Anti-FLAG immunoprecipitation of PEX5 C11A from digitonin-solubilized Xenopus laevis egg extract peroxisomes, compared with an untagged control

PEX5 is the cytosolic receptor that carries proteins bearing the C-terminal PTS1 signal into peroxisomes. After delivering its cargo it is monoubiquitinated on a conserved cysteine near its N-terminus by the membrane PEX2-PEX10-PEX12 ligase complex, which allows its extraction and recycling. The C11A mutant removes this cysteine, so the receptor cannot be modified there and tends to stay at the membrane. Peroxisomes purified from frog egg extract were equilibrated with FLAG-tagged or untagged PEX5 C11A, solubilized in digitonin, and subjected to anti-FLAG immunoprecipitation, with the untagged receptor serving as the background control.

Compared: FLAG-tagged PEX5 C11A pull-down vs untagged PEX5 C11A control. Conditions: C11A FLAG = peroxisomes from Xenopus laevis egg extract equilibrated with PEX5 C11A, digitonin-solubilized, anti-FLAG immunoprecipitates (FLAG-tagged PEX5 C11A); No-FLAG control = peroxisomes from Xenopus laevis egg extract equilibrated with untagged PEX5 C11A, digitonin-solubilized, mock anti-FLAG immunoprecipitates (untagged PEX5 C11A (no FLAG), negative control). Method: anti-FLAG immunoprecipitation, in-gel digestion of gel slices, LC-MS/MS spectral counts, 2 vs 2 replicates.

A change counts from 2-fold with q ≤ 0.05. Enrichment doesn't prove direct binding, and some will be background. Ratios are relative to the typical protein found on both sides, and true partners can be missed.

Of 1705 proteins tested, 3 were enriched.

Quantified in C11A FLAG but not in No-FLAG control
pex5.S (Peroxisomal targeting signal 1 receptor): 2/2 replicates; A0A1L8FKU5: 2/2 replicates; LOC100158402 (Dihydroxyacetone phosphate acyltransferase): 2/2 replicates.

Besides the PEX5 bait itself, proteins recovered only with the tagged receptor include dihydroxyacetone phosphate acyltransferase. This enzyme is a PTS1-containing peroxisomal matrix protein of ether lipid synthesis, so its presence fits receptor-bound cargo. Very few proteins passed as enriched, which is typical of sparse spectral-count data from gel-slice digests.